== Phosphatidylcholine species in mouse NIH-3T3 fibroblasts treated with TOFA for 48 hours versus vehicle ==

Mouse NIH-3T3 fibroblasts were treated for 48 hours with 5 µM 5-(tetradecyloxy)-2-furoic acid (TOFA) or with the DMSO vehicle. Inside the cell, TOFA is converted to its CoA ester, which inhibits acetyl-CoA carboxylase and so blocks malonyl-CoA production for de novo fatty acid synthesis. A targeted panel of phosphatidylcholine (PC) species was quantified by LC-MS/MS.

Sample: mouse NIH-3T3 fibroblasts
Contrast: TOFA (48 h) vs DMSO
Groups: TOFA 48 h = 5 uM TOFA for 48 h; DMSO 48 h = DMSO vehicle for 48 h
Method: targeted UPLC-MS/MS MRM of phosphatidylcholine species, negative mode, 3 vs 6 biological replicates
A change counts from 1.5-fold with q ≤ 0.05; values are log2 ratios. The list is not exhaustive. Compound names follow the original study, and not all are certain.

Of 11 compounds compared, none was higher and 1 lower in “TOFA 48 h” than in “DMSO 48 h”.

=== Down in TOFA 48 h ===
PC 16:0_18:1: -1.2, q=0.01

PC 16:0_18:1 decreases 2.3-fold. Its palmitoyl and oleoyl chains come largely from de novo synthesis and desaturation, as expected when acetyl-CoA carboxylase is blocked. Only eleven PC species were measured. The values are relative proportions within PC composition, not absolute amounts.